== Sus scrofa Replication protein A subunit (RPA1) [A0A5G2QHD4] ==

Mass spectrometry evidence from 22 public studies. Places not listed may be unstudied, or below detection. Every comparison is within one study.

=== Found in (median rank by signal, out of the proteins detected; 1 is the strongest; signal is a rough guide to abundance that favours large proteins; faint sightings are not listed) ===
  cecum | rank 360 of 3500 (1 study)
  granulosa cells | rank 460 of 3700 (2 studies, 410 to 520)
  endometrium | rank 800 of 5100 (1 study)
  peripheral blood mononuclear cells | rank 620 of 2800 (1 study)
  pituitary gland | rank 1100 of 6400 (1 study)
  anterior pituitary cells | rank 1200 of 6400 (1 study)
  pancreatic ductal organoids | rank 1800 of 8300 (1 study)
  airway leukocytes | rank 1000 of 2400 (1 study)
  duodenum | rank 1300 of 3500 (1 study)
  lung | rank 1400 of 4200 (2 studies, 1300 to 1500)
  stomach fundus | rank 1100 of 2400 (1 study)
  pancreas | rank 1800 of 6500 (2 studies, 920 to 2600)
  ileum | rank 1300 of 3300 (1 study)
  IPEC-J2 cells (Sus scrofa with Salmonella enterica) | rank 1100 of 2100 (1 study)
  IPEC-J2 cells | rank 1200 of 2000 (1 study)
  lung lower lobe | rank 1500 of 3200 (1 study)
  liver | rank 2000 of 5600 (1 study)
  oocytes | rank 1100 of 1700 (1 study)
  lung upper lobe | rank 1600 of 2900 (1 study)
  breast | rank 1500 of 2200 (1 study)
  lung | rank 2200 of 4600 (1 study)
  left atrium | rank 2400 of 5200 (1 study)
  stomach pylorus | rank 1900 of 3000 (1 study)
  proximal colon | rank 2000 of 3500 (1 study)
  distal colon | rank 2000 of 3200 (1 study)
  jejunum | rank 2100 of 3500 (1 study)
  right atrium | rank 2700 of 5200 (1 study)
  right ventricle | rank 2800 of 5000 (1 study)
  kidney | rank 2300 of 3300 (1 study)
  left ventricle | rank 3000 of 5000 (1 study)
  caudate nucleus | rank 3100 of 5100 (1 study)
  longissimus dorsi muscle | rank 3200 of 5100 (1 study)